**CPI17 (Protein phosphatase 1 regulatory subunit 14A), Sus scrofa [O18734]**

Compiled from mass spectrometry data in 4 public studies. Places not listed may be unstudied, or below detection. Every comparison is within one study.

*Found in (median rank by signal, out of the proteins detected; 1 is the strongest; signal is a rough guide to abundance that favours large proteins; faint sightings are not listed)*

lung lower lobe	no. 1400 of 3200 (1 study)
lung	no. 1700 of 4200 (2 studies, 1500 to 1900)
lung upper lobe	no. 1600 of 2900 (1 study)
caudate nucleus	no. 2600 of 5100 (1 study)
cerebral cortex	no. 3000 of 4600 (1 study)